# Library-matched metabolites in feces of chow-fed mice given vehicle

Fecal pellets were collected from mice fed a standard chow diet and given only the vehicle, the control arm of a study on bile salt hydrolase. This enzyme, made by gut bacteria, removes the glycine or taurine from conjugated bile acids. The extracts were profiled by untargeted liquid chromatography with tandem mass spectrometry, and compounds were named by matching fragment spectra to reference libraries.

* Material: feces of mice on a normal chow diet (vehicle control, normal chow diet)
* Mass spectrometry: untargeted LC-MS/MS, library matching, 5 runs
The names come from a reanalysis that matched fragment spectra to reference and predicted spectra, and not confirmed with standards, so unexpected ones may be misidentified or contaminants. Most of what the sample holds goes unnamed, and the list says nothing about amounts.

| compound | runs seen in |
| --- | --- |
| 12-Ketolithocholic acid | 5/5 |
| Diferuloylputrescine | 5/5 |
| Jasmonic acid | 5/5 |
| Pantothenic acid | 5/5 |
| Methionine | 4/5 |
| Equol | 3/5 |
| Lumichrome | 3/5 |
| Cholic acid | 2/5 |
| Citric acid | 2/5 |
| Gly-Tyr | 2/5 |

Several matches reflect plant-based chow passing through the gut, including diferuloylputrescine and jasmonic acid. Equol is made by gut bacteria from the soy isoflavone daidzein. The primary bile acid cholic acid appears alongside 12-ketolithocholic acid, a bacterially modified secondary bile acid.